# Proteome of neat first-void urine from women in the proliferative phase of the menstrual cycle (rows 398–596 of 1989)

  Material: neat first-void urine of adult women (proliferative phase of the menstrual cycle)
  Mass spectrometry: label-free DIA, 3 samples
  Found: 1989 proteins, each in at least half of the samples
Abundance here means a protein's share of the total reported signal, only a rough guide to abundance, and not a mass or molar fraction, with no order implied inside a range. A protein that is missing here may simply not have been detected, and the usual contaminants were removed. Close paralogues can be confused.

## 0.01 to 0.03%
  A2M Alpha-2-macroglobulin
  ACAN Aggrecan core protein
  ACTN4 Alpha-actinin-4
  ADGRG1 Adhesion G-protein coupled receptor G1
  ADM Pro-adrenomedullin
  AGA N(4)-(beta-N-acetylglucosaminyl)-L-asparaginase
  AGRN Agrin
  AHCY Adenosylhomocysteinase
  AKR7A3 Aldo-keto reductase family 7 member A3
  ALDOA Fructose-bisphosphate aldolase A
  AOX1 Aldehyde oxidase
  APOA4 Apolipoprotein A-IV
  AQP2 Aquaporin-2
  ARSB Arylsulfatase B
  ARSF Arylsulfatase F
  ASS1 Argininosuccinate synthase
  ATP1A1 Sodium/potassium-transporting ATPase subunit alpha-1
  B4GALT1 Beta-1,4-galactosyltransferase 1
  BAMBI BMP and activin membrane-bound inhibitor homolog
  C11orf54 Ester hydrolase C11orf54
  C16orf89 UPF0764 protein C16orf89
  C9 Complement component C9
  CA2 Carbonic anhydrase 2
  CAMP Cathelicidin antimicrobial peptide
  CD276 CD276 antigen
  CD2AP CD2-associated protein
  CD40 Tumor necrosis factor receptor superfamily member 5
  CD58 Lymphocyte function-associated antigen 3
  CDHR2 Cadherin-related family member 2
  CFB Complement factor B
  CFHR5 Complement factor H-related protein 5
  CHMP2A Charged multivesicular body protein 2a
  CLEC14A C-type lectin domain family 14 member A
  CLMP CXADR-like membrane protein
  CLTRN Collectrin
  CNP 2',3'-cyclic-nucleotide 3'-phosphodiesterase
  COL1A2 Collagen alpha-2(I) chain
  COL5A3 Collagen alpha-3(V) chain
  CREG1 Protein CREG1
  CRISP3 Cysteine-rich secretory protein 3
  CTSL Procathepsin L
  CTSZ Cathepsin Z
  CXCL12 Stromal cell-derived factor 1
  DDAH2 Putative hydrolase DDAH2
  DDC Aromatic-L-amino-acid decarboxylase
  DLK2 Protein delta homolog 2
  DLST Dihydrolipoyllysine-residue succinyltransferase component of 2-oxoglutarate dehydrogenase complex, mitochondrial
  DNASE2 Deoxyribonuclease-2-alpha
  EFEMP2 EGF-containing fibulin-like extracellular matrix protein 2
  EFNB1 Ephrin-B1
  EPHA7 Ephrin type-A receptor 7
  EPHB2 Ephrin type-B receptor 2
  EPHB3 Ephrin type-B receptor 3
  EPHB4 Ephrin type-B receptor 4
  EPHB6 Ephrin type-B receptor 6
  EPHX2 Bifunctional epoxide hydrolase 2
  F11R Junctional adhesion molecule A
  FAM3C Protein FAM3C
  FBLN7 Fibulin-7
  FBP1 Fructose-1,6-bisphosphatase 1
  FGFR2 Fibroblast growth factor receptor 2
  FGG Fibrinogen gamma chain
  FGL2 Fibroleukin
  FLNC Filamin-C
  FUCA1 Tissue alpha-L-fucosidase
  FZD7 Frizzled-7
  GALNS N-acetylgalactosamine-6-sulfatase
  GCHFR GTP cyclohydrolase 1 feedback regulatory protein
  GGCT Gamma-glutamylcyclotransferase
  GPC1 Glypican-1
  GPC3 Glypican-3
  GPD1 Glycerol-3-phosphate dehydrogenase [NAD(+)], cytoplasmic
  GPNMB Transmembrane glycoprotein NMB
  GSTA1 Glutathione S-transferase A1
  GSTA2 Glutathione S-transferase A2
  GSTP1 Glutathione S-transferase P
  H4C1 Histone H4
  HEG1 Protein HEG homolog 1
  HGFAC Hepatocyte growth factor activator serine protease
  HINT1 Adenosine 5'-monophosphoramidase HINT1
  HSP90AA1 Heat shock protein HSP 90-alpha
  HSPA1A/HSPA1B Heat shock 70 kDa protein 1A
  HSPA4 Heat shock 70 kDa protein 4
  HSPA5 Endoplasmic reticulum chaperone BiP
  HSPA8 Heat shock cognate 71 kDa protein
  IGFLR1 IGF-like family receptor 1
  IGHV1-18 Immunoglobulin heavy variable 1-18
  IGHV1-46 Immunoglobulin heavy variable 1-46
  IGHV3-33 Immunoglobulin heavy variable 3-33
  IGHV3-49 Immunoglobulin heavy variable 3-49
  IGHV3-64 Immunoglobulin heavy variable 3-64
  IGHV4-34 Immunoglobulin heavy variable 4-34
  IGHV5-51 Immunoglobulin heavy variable 5-51
  IGHV6-1 Immunoglobulin heavy variable 6-1
  IGKV2-24 Immunoglobulin kappa variable 2-24
  IGLC2/IGLC3 Immunoglobulin lambda constant 2
  IGLV1-47 Immunoglobulin lambda variable 1-47
  IGLV1-51 Immunoglobulin lambda variable 1-51
  IGLV2-18 Immunoglobulin lambda variable 2-18
  IGLV3-10 Immunoglobulin lambda variable 3-10
  IGLV3-19 Immunoglobulin lambda variable 3-19
  IGLV3-21 Immunoglobulin lambda variable 3-21
  IL10RB Interleukin-10 receptor subunit beta
  IL1RN Interleukin-1 receptor antagonist protein
  IL6ST Interleukin-6 receptor subunit beta
  ISLR Immunoglobulin superfamily containing leucine-rich repeat protein
  IVL Involucrin
  JAM3 Junctional adhesion molecule C
  KIRREL1 Kin of IRRE-like protein 1
  LASP1 LIM and SH3 domain protein 1
  LCAT Phosphatidylcholine-sterol acyltransferase
  LDHA L-lactate dehydrogenase A chain
  LGALS7 Galectin-7
  LILRB4 Leukocyte immunoglobulin-like receptor subfamily B member 4
  LTBP3 Latent-transforming growth factor beta-binding protein 3
  LYZ Lysozyme C
  MCAM Cell surface glycoprotein MUC18
  MDH1 Malate dehydrogenase, cytoplasmic
  MEGF8 Multiple epidermal growth factor-like domains protein 8
  MME Neprilysin
  MUC5B Mucin-5B
  MYLK Myosin light chain kinase, smooth muscle
  MZB1 Marginal zone B- and B1-cell-specific protein
  NAGA Alpha-N-acetylgalactosaminidase
  NECTIN1 Nectin-1
  NEO1 Neogenin
  NEU1 Sialidase-1
  NGFR Tumor necrosis factor receptor superfamily member 16
  NHLRC3 NHL repeat-containing protein 3
  NUCB1 Nucleobindin-1
  P4HB Protein disulfide-isomerase
  PCDHGC3 Protocadherin gamma-C3
  PDCD6IP Programmed cell death 6-interacting protein
  PEBP4 Phosphatidylethanolamine-binding protein 4
  PFN1 Profilin-1
  PGAM1 Phosphoglycerate mutase 1
  PI16 Peptidase inhibitor 16
  PKM Pyruvate kinase PKM
  PLBD2 Putative phospholipase B-like 2
  PPIB Peptidyl-prolyl cis-trans isomerase B
  PPL Periplakin
  PROM1 Prominin-1
  PTPRG Receptor-type tyrosine-protein phosphatase gamma
  PTPRJ Receptor-type tyrosine-protein phosphatase eta
  RNASET2 Ribonuclease T2
  RNF167 E3 ubiquitin-protein ligase RNF167
  ROR2 Tyrosine-protein kinase transmembrane receptor ROR2
  S100A11 Protein S100-A11
  SCPEP1 Retinoid-inducible serine carboxypeptidase
  SCUBE2 Signal peptide, CUB and EGF-like domain-containing protein 2
  SERPINI1 Neuroserpin
  SGSH N-sulphoglucosamine sulphohydrolase
  SHMT1 Serine hydroxymethyltransferase, cytosolic
  SIRPB1 Signal-regulatory protein beta-1
  SLC12A1 Solute carrier family 12 member 1
  SLC2A5 Solute carrier family 2, facilitated glucose transporter member 5
  SPINT1 Kunitz-type protease inhibitor 1
  SPPL2A Signal peptide peptidase-like 2A
  STOM Stomatin
  SUSD2 Sushi domain-containing protein 2
  TGFBR1 TGF-beta receptor type-1
  THBD Thrombomodulin
  TNC Tenascin
  TNFRSF1B Tumor necrosis factor receptor superfamily member 1B
  TRHDE Thyrotropin-releasing hormone-degrading ectoenzyme
  TTN Titin
  TUBA1C Tubulin alpha-1C chain
  TUBB4B Tubulin beta-4B chain
  TYMP Thymidine phosphorylase
  UPK2 Uroplakin-2
  VPS4A Vacuolar protein sorting-associated protein 4A
  VSIG4 V-set and immunoglobulin domain-containing protein 4
  VWA1 von Willebrand factor A domain-containing protein 1
  YWHAB 14-3-3 protein beta/alpha
  YWHAE 14-3-3 protein epsilon

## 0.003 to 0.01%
  ALDH1A1 Aldehyde dehydrogenase 1A1
  BTLA B- and T-lymphocyte attenuator
  CCN2 CCN family member 2
  COL18A1 Collagen alpha-1(XVIII) chain
  COTL1 Coactosin-like protein
  DBI Acyl-CoA-binding protein
  GPR180 Integral membrane protein GPR180
  IGHV3-35 Probable non-functional immunoglobulin heavy variable 3-35
  ITFG1 T-cell immunomodulatory protein
  KRT19 Keratin, type I cytoskeletal 19
  LGALS3 Galectin-3
  LRP10 Low-density lipoprotein receptor-related protein 10
  LRRC19 Leucine-rich repeat-containing protein 19
  MRC2 C-type mannose receptor 2
  MSN Moesin
  PARK7 Parkinson disease protein 7
  PDGFRB Platelet-derived growth factor receptor beta
  PEPD Xaa-Pro dipeptidase
  PFKL ATP-dependent 6-phosphofructokinase, liver type
  PRDX2 Peroxiredoxin-2
  SERPINA4 Kallistatin
  SFN 14-3-3 protein sigma
  SPINK5 Serine protease inhibitor Kazal-type 5
  TSG101 Tumor susceptibility gene 101 protein